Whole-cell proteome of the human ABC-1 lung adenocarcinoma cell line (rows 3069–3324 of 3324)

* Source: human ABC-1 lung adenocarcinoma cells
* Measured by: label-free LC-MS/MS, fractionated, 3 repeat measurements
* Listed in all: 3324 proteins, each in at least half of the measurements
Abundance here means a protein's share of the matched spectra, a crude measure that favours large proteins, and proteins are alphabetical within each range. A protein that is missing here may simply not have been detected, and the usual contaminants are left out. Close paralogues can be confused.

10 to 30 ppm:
ABCC1 (Multidrug resistance-associated protein 1); ABRACL (Costars family protein ABRACL); ACBD5 (Acyl-CoA-binding domain-containing protein 5); ACOT8 (Acyl-coenzyme A thioesterase 8); ACYP1 (Acylphosphatase-1); ADI1 (Acireductone dioxygenase); AGL (Glycogen debranching enzyme); AHR (Aryl hydrocarbon receptor); AKAP1 (A-kinase anchor protein 1, mitochondrial); ALDH2 (Aldehyde dehydrogenase, mitochondrial); ANXA8 (Annexin A8); AP1M2 (AP-1 complex subunit mu-2); APP (Amyloid-beta precursor protein); ARHGAP17 (Rho GTPase-activating protein 17); ARK2N (Protein ARK2N); ARPC1A (Actin-related protein 2/3 complex subunit 1A); ATP5MC2 (ATP synthase F(0) complex subunit C2, mitochondrial); ATP5ME (ATP synthase F(0) complex subunit e, mitochondrial); BABAM1 (BRISC and BRCA1-A complex member 1); BCAR1 (Breast cancer anti-estrogen resistance protein 1); BET1L (BET1-like protein); BIN3 (Bridging integrator 3).
BRD3 (Bromodomain-containing protein 3); BSDC1 (BSD domain-containing protein 1); C14orf119 (Uncharacterized protein C14orf119); C15orf40 (UPF0235 protein C15orf40); C6orf120 (UPF0669 protein C6orf120); C6orf47 (Uncharacterized protein C6orf47); CCDC158 (Coiled-coil domain-containing protein 158); CCDC43 (Coiled-coil domain-containing protein 43); CCDC71L (Coiled-coil domain-containing protein 71L); CD55 (Complement decay-accelerating factor); CD74 (HLA class II histocompatibility antigen gamma chain); CDC42EP1 (Cdc42 effector protein 1); CDK7 (Cyclin-dependent kinase 7); CEBPD (CCAAT/enhancer-binding protein delta); CENPS (Centromere protein S); CENPV (Centromere protein V); CENPX (Centromere protein X); CEP250 (Centrosome-associated protein CEP250); CERS2 (Ceramide synthase 2); CFAP298 (Cilia- and flagella-associated protein 298); CLASP1 (CLIP-associating protein 1); CLCC1 (Chloride channel CLIC-like protein 1).
CLUH (Clustered mitochondria protein homolog); CNPY2 (Protein canopy homolog 2); COMMD3 (COMM domain-containing protein 3); CSK (Tyrosine-protein kinase CSK); CTF1 (Cardiotrophin-1); CUSTOS (Protein CUSTOS); CXorf38 (Uncharacterized protein CXorf38); CYB5R2 (NADH-cytochrome b5 reductase 2); DARS2 (Aspartate--tRNA ligase, mitochondrial); DDX41 (Probable ATP-dependent RNA helicase DDX41); DIP2B (Disco-interacting protein 2 homolog B); DNAJC11 (DnaJ homolog subfamily C member 11); DOCK1 (Dedicator of cytokinesis protein 1); DOCK5 (Dedicator of cytokinesis protein 5); DYNLL1 (Dynein light chain 1, cytoplasmic); DYSF (Dysferlin); EIF2D (Eukaryotic translation initiation factor 2D); EMC10 (ER membrane protein complex subunit 10); FAM50A (Protein FAM50A); FAT1 (Protocadherin Fat 1); FERMT2 (Fermitin family homolog 2); FKBPL (FK506-binding protein-like).
FUNDC2 (FUN14 domain-containing protein 2); FXR2 (RNA-binding protein FXR2); GAMT (Guanidinoacetate N-methyltransferase); GBA1 (Lysosomal acid glucosylceramidase); GEMIN5 (Gem-associated protein 5); GFM2 (Ribosome-releasing factor 2, mitochondrial); GGA2 (ADP-ribosylation factor-binding protein GGA2); GIT2 (ARF GTPase-activating protein GIT2); GJD4 (Gap junction delta-4 protein); GMFB (Glia maturation factor beta); GMPPB (Mannose-1-phosphate guanylyltransferase catalytic subunit beta); GNAQ (Guanine nucleotide-binding protein G(q) subunit alpha); GOLGA1 (Golgin subfamily A member 1); GON7 (EKC/KEOPS complex subunit GON7); GPAA1 (GPI-anchor transamidase component GPAA1); GPATCH11 (G patch domain-containing protein 11); GSPT2 (Eukaryotic peptide chain release factor GTP-binding subunit ERF3B); GTF3C5 (General transcription factor 3C polypeptide 5); HEMK2 (Methyltransferase HEMK2); HLA-E (HLA class I histocompatibility antigen, alpha chain E); HMGN3 (High mobility group nucleosome-binding domain-containing protein 3); HOOK2 (Protein Hook homolog 2).
HSCB (Iron-sulfur cluster co-chaperone protein HscB); HSD17B7 (3-keto-steroid reductase/17-beta-hydroxysteroid dehydrogenase 7); IFITM2 (Interferon-induced transmembrane protein 2); IKBIP (Inhibitor of nuclear factor kappa-B kinase-interacting protein); IRS2 (Insulin receptor substrate 2); ISCU (Iron-sulfur cluster assembly enzyme ISCU); IWS1 (Protein IWS1 homolog); JDP2 (Jun dimerization protein 2); KIAA1191 (Putative monooxygenase p33MONOX); KLC3 (Kinesin light chain 3); LDAH (Lipid droplet-associated hydrolase); LRIF1 (Ligand-dependent nuclear receptor-interacting factor 1); LRRC40 (Leucine-rich repeat-containing protein 40); LSM2 (U6 snRNA-associated Sm-like protein LSm2); MACC1 (Metastasis-associated in colon cancer protein 1); MAP2K4 (Dual specificity mitogen-activated protein kinase kinase 4); MBD2 (Methyl-CpG-binding domain protein 2); MCUR1 (Mitochondrial calcium uniporter regulator 1); MED6 (Mediator of RNA polymerase II transcription subunit 6); MEF2D (Myocyte-specific enhancer factor 2D); MFAP1 (Microfibrillar-associated protein 1); MGMT (Methylated-DNA--protein-cysteine methyltransferase).
MIER1 (Mesoderm induction early response protein 1); MREG (Melanoregulin); MRGBP (MRG/MORF4L-binding protein); MRM1 (rRNA methyltransferase 1, mitochondrial); MRM2 (rRNA methyltransferase 2, mitochondrial); MROH1 (Maestro heat-like repeat-containing protein family member 1); MRPL43 (Large ribosomal subunit protein mL43); MRPS10 (Small ribosomal subunit protein uS10m); MRPS15 (Small ribosomal subunit protein uS15m); MRPS6 (Small ribosomal subunit protein bS6m); MRPS9 (Small ribosomal subunit protein uS9m); MSMO1 (Methylsterol monooxygenase 1); MTG1 (Mitochondrial ribosome-associated GTPase 1); MTMR1 (Phosphatidylinositol-3-phosphate phosphatase MTMR1); MYL9 (Myosin regulatory light polypeptide 9); NAT1 (Arylamine N-acetyltransferase 1); NBN (Nibrin); NCAPH (Condensin complex subunit 2); NDUFA11 (NADH dehydrogenase [ubiquinone] 1 alpha subcomplex subunit 11); NDUFA3 (NADH dehydrogenase [ubiquinone] 1 alpha subcomplex subunit 3); NDUFA6 (NADH dehydrogenase [ubiquinone] 1 alpha subcomplex subunit 6); NDUFB7 (NADH dehydrogenase [ubiquinone] 1 beta subcomplex subunit 7).
NEB (Nebulin); NECTIN4 (Nectin-4); NEDD4 (E3 ubiquitin-protein ligase NEDD4); NEDD8 (Ubiquitin-like protein NEDD8); NFYC (Nuclear transcription factor Y subunit gamma); NKIRAS2 (NF-kappa-B inhibitor-interacting Ras-like protein 2); NKRF (NF-kappa-B-repressing factor); NOL11 (Nucleolar protein 11); NOP16 (Nucleolar protein 16); NOP58 (Nucleolar protein 58); NT5C3A (Cytosolic 5'-nucleotidase 3A); NUB1 (NEDD8 ultimate buster 1); NUP37 (Nucleoporin Nup37); NUP42 (Nucleoporin NUP42); NUP85 (Nuclear pore complex protein Nup85); OS9 (Protein OS-9); OSBPL11 (Oxysterol-binding protein-related protein 11); OSBPL9 (Oxysterol-binding protein-related protein 9); OVCA2 (Esterase OVCA2); OXA1L (Mitochondrial inner membrane protein OXA1L); PAPOLA (Poly(A) polymerase alpha); PAPSS2 (Bifunctional 3'-phosphoadenosine 5'-phosphosulfate synthase 2).
PDE12 (2',5'-phosphodiesterase 12); PFKM (ATP-dependent 6-phosphofructokinase, muscle type); PHACTR4 (Phosphatase and actin regulator 4); PHAX (Phosphorylated adapter RNA export protein); PHF5A (PHD finger-like domain-containing protein 5A); PHF6 (PHD finger protein 6); PI4KA (Phosphatidylinositol 4-kinase alpha); PIGT (GPI-anchor transamidase component PIGT); PLAT (Tissue-type plasminogen activator); PLEKHF1 (Pleckstrin homology domain-containing family F member 1); PLRG1 (Pleiotropic regulator 1); PMM1 (Phosphomannomutase 1); PNPLA4 (Patatin-like phospholipase domain-containing protein 4); POLE4 (DNA polymerase epsilon subunit 4); POU2F1 (POU domain, class 2, transcription factor 1); PPM1F (Protein phosphatase 1F); PPP2R5A (Serine/threonine-protein phosphatase 2A 56 kDa regulatory subunit alpha isoform); PRCP (Lysosomal Pro-X carboxypeptidase); PRKCI (Protein kinase C iota type); PROCR (Endothelial protein C receptor); PRR12 (Proline-rich protein 12); PRR15 (Proline-rich protein 15).
PTBP3 (Polypyrimidine tract-binding protein 3); PTCD1 (Pentatricopeptide repeat-containing protein 1, mitochondrial); PUM2 (Pumilio homolog 2); PXMP4 (Peroxisomal membrane protein 4); QPCTL (Glutaminyl-peptide cyclotransferase-like protein); QRICH1 (Transcriptional regulator QRICH1); QSOX1 (Sulfhydryl oxidase 1); QSOX2 (Sulfhydryl oxidase 2); RAB11FIP5 (Rab11 family-interacting protein 5); RAB15 (Ras-related protein Rab-15); RAB2B (Ras-related protein Rab-2B); RALGAPB (Ral GTPase-activating protein subunit beta); RAP2C (Ras-related protein Rap-2c); RBKS (Ribokinase); RDH10 (Retinol dehydrogenase 10); RHBDD2 (Rhomboid domain-containing protein 2); RHOT1 (Mitochondrial Rho GTPase 1); RIMOC1 (RAB7A-interacting MON1-CCZ1 complex subunit 1); RIPK1 (Receptor-interacting serine/threonine-protein kinase 1); RNASET2 (Ribonuclease T2); RNF126 (E3 ubiquitin-protein ligase RNF126); RREB1 (Ras-responsive element-binding protein 1).
S100P (Protein S100-P); SACM1L (Phosphatidylinositol-3-phosphatase SAC1); SAMD4B (Protein Smaug homolog 2); SCO2 (Protein SCO2 homolog, mitochondrial); SCYL2 (SCY1-like protein 2); SEH1L (Nucleoporin SEH1); SELENOF (Selenoprotein F); SIM1 (Single-minded homolog 1); SIRT3 (NAD-dependent protein deacetylase sirtuin-3, mitochondrial); SLC1A4 (Neutral amino acid transporter A); SLFN5 (Schlafen family member 5); SMARCC1 (SWI/SNF complex subunit SMARCC1); SMIM20 (Small integral membrane protein 20); SMU1 (WD40 repeat-containing protein SMU1); SNX24 (Sorting nexin-24); SNX4 (Sorting nexin-4); SNX9 (Sorting nexin-9); SP1 (Transcription factor Sp1); SRGAP1 (SLIT-ROBO Rho GTPase-activating protein 1); STRN3 (Striatin-3); STRN4 (Striatin-4); STX17 (Syntaxin-17).
SUGP1 (SURP and G-patch domain-containing protein 1); SYNJ2BP (Synaptojanin-2-binding protein); TBC1D5 (TBC1 domain family member 5); THG1L (Probable tRNA(His) guanylyltransferase); THUMPD3 (tRNA (guanine(6)-N(2))-methyltransferase THUMP3); TJAP1 (Tight junction-associated protein 1); TMEM167A (Protein kish-A); TMEM9B (Transmembrane protein 9B); TMX3 (Protein disulfide-isomerase TMX3); TMX4 (Thioredoxin-related transmembrane protein 4); TOMM20 (Mitochondrial import receptor subunit TOM20 homolog); TOP1 (DNA topoisomerase 1); TOX4 (TOX high mobility group box family member 4); TRA2B (Transformer-2 protein homolog beta); TRIM4 (E3 ubiquitin-protein ligase TRIM4); TRIOBP (TRIO and F-actin-binding protein); TRMT61A (tRNA (adenine(58)-N(1))-methyltransferase catalytic subunit TRMT61A); TSC22D1 (TSC22 domain family protein 1); TXNRD2 (Thioredoxin reductase 2, mitochondrial); UBA5 (Ubiquitin-like modifier-activating enzyme 5); UBE2C (Ubiquitin-conjugating enzyme E2 C); UBL4A (Ubiquitin-like protein 4A).
UBR5 (E3 ubiquitin-protein ligase UBR5); VMP1 (Vacuole membrane protein 1); VPS18 (Vacuolar protein sorting-associated protein 18 homolog); VPS33A (Vacuolar protein sorting-associated protein 33A); VPS37C (Vacuolar protein sorting-associated protein 37C); VTCN1 (V-set domain-containing T-cell activation inhibitor 1); VWA8 (von Willebrand factor A domain-containing protein 8); XAB2 (Pre-mRNA-splicing factor SYF1); YARS2 (Tyrosine--tRNA ligase, mitochondrial); YTHDF2 (YTH domain-containing family protein 2); ZC3HAV1L (Zinc finger CCCH-type antiviral protein 1-like); ZFAND5 (AN1-type zinc finger protein 5); ZNF512B (Zinc finger protein 512B); ZNF598 (E3 ubiquitin-protein ligase ZNF598).